**Staphylococcus aureus fruB (Tagatose-6-phosphate kinase)**

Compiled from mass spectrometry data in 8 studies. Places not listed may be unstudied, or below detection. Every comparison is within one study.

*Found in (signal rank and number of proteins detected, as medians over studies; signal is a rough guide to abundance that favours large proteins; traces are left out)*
- cultured cells	no. 890 of 1400 (6 studies, 560 to 1200)

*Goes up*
- Staphylococcus aureus USA300 Lac (JE2) cells; 6 µM L15 (5 h) vs DMSO: 2.6-fold (n=4)
- Staphylococcus aureus JE2 (MRSA) cultures grown on agar; growth in milk vs growth on bovine serum: 2.8-fold (n=5)

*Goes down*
- S. aureus Newman cultured in TSB; crizotinib (0.5x MIC, 1 h) vs untreated: 3.1-fold (n=3)
- S. aureus Newman cultured in TSB; crizotinib (0.5x MIC, 2 h) vs untreated: 3.3-fold (n=3)
- cells of Staphylococcus aureus USA300 LAC grown in TSB; 6 h vs 3 h of growth: 1.5-fold (n=4)
- cells of Staphylococcus aureus USA300 LAC grown in TSB; 16 h vs 3 h of growth: 2.2-fold (n=4)
- Staphylococcus aureus USA300 JE2 cultures in BHI broth; cefazolin (16 µg/mL) vs untreated: 2.4-fold (n=3)
- Staphylococcus aureus JE2 (MRSA) cultures grown on agar; growth on bovine serum vs growth on BHI: 4.6-fold (n=5)
- Staphylococcus aureus JE2 (MRSA) cultures grown on agar; growth in milk vs growth on BHI: 1.6-fold (n=5)

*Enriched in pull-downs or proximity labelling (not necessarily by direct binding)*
- Staphylococcus aureus USA300 Lac (JE2) cells, UV-irradiated, biotin-clicked and streptavidin-enriched; 6 µM L15 probe vs DMSO: 2.9-fold (n=4)